Plasmodium falciparum PF3D7_1115200, Histone-lysine N-methyltransferase SET7

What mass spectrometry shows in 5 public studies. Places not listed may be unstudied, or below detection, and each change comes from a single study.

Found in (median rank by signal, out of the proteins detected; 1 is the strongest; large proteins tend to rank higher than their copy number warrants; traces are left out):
- cultured cells (Plasmodium falciparum with Homo sapiens) | rank 1600 of 2500 (1 study)
- gametocytes | rank 2700 of 4700 (1 study)
- cultured cells | rank 2400 of 3700 (1 study)
- asexual blood stage (Plasmodium falciparum with Homo sapiens) | rank 3300 of 5900 (1 study)

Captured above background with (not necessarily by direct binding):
- SPM3-BirA*-GFP pull-down vs parental control pull-down — streptavidin pull-downs from Plasmodium falciparum 3D7-iGP stage III gametocytes grown in human erythrocytes — 2.8× (n=3)